SDC2 (Syndecan) in Chlorocebus sabaeus

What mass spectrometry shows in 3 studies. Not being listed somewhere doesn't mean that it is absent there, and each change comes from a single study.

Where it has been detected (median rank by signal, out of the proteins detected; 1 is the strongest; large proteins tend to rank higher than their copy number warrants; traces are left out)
COS-7 cells [rank 1200 of 7900 (1 study)]
Vero E6 cells (Chlorocebus sabaeus with Severe acute respiratory syndrome coronavirus 2) [rank 1500 of 5200 (2 studies, 1500 to 1600)]
Vero E6 cells [rank 1600 of 5100 (2 studies, 680 to 2500)]

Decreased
SARS-CoV-2 infection (24 h) vs mock, in Vero E6 African green monkey kidney cells: 1.6x (n=3)